Bos taurus ARHGAP1 (Rho GTPase activating protein 1)

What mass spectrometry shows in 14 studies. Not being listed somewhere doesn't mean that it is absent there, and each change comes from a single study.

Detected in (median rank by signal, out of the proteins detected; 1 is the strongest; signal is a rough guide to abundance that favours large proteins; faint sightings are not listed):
granulosa cells | rank 320 of 4100 (1 study)
testis | rank 520 of 4400 (1 study)
anterior pituitary | rank 520 of 3800 (1 study)
endometrial epithelial cells | rank 360 of 1700 (1 study)
myoblasts | rank 890 of 4800 (1 study)
submandibular gland | rank 720 of 3100 (1 study)
arcuate nucleus | rank 860 of 4300 (1 study)
MDBK cells | rank 810 of 3100 (1 study)
MDBK cells (Bos taurus with Caprine alphaherpesvirus 1) | rank 870 of 3100 (1 study)
kidney | rank 1400 of 5200 (1 study)
peripheral blood lymphocytes | rank 840 of 1900 (1 study)
rumen epithelium | rank 1100 of 3000 (1 study)
corpus luteum | rank 870 of 1700 (1 study)
milk somatic cells | rank 920 of 1500 (1 study)

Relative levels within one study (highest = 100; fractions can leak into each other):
ovarian medulla decellularized extracellular matrix 100, ovarian cortex decellularized extracellular matrix 89, oviduct decellularized extracellular matrix 78, endometrium decellularized extracellular matrix 20

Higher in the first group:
conventional differentiation medium vs undifferentiated myoblasts in myoblast medium — primary bovine myoblast lines derived from skeletal muscle and expanded in culture — 1.5× (n=2)

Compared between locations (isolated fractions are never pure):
endometrium vs oviduct — Bos taurus decellularized extracellular matrix — 3.9× lower (n=10)